== Prph2, Peripherin-2 in Mus musculus ==

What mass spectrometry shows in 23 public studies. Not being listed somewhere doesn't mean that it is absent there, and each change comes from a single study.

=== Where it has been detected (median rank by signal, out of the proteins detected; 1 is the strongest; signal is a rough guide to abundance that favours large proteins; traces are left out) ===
neural retina  #87 of 6200 (2 studies, 79 to 95)
retina  #100 of 3000 (16 studies, middle half 72 to 220)
rod photoreceptors  #210 of 1100 (1 study)
cone photoreceptors  #280 of 1100 (1 study)
cornea  #740 of 1100 (1 study)
thoracic aorta  #4200 of 7900 (1 study)

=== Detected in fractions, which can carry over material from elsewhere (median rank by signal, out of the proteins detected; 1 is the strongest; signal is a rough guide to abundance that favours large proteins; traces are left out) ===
retina photoreceptor segments, photoreceptor segments  #16 of 3000 (1 study)
retina, membranes  #21 of 2600 (2 studies, 17 to 25)
retina outer nuclear layer, outer nuclear layer  #140 of 3200 (1 study)

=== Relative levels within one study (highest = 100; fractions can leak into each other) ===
retina 100, rod photoreceptors 30, cone photoreceptors 24

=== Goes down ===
AdipoR1 knockout vs wild type [neural retina of mice]: 3.8× (n=6)
Rho P23H/WT retinitis pigmentosa model vs wild type [retinas of adult C57BL/6J mice]: 2.3× (n=8)
rd10 retinal degeneration vs wild type, both dark-reared [retina of dark-reared C57BL/6J mice at about postnatal day 37]: 2.7× (n=4)
Oat knockout vs heterozygous [retina of Oat mutant mouse line]: 1.9× (n=4)
Ddx41 KI/KI knock-in vs wild type [retina of mice]: 1.5× (n=3)

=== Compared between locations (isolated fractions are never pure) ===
outer nuclear layer vs photoreceptor segments, in control mice [Mus musculus]: 11× lower (n=6)